## STK10 – Serine/threonine-protein kinase 10 in Bos taurus

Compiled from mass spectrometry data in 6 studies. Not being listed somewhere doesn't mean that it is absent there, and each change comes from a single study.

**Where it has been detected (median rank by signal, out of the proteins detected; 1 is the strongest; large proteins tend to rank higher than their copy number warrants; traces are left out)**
- MDBK cells (Bos taurus with Caprine alphaherpesvirus 1)  #900 of 3100 (1 study)
- MDBK cells  #920 of 3100 (1 study)
- milk somatic cells  #810 of 1500 (1 study)
- peripheral blood lymphocytes  #1100 of 1900 (1 study)
- myoblasts  #2000 of 4800 (1 study)
- granulosa cells  #1900 of 4100 (1 study)
- testis  #2600 of 4400 (1 study)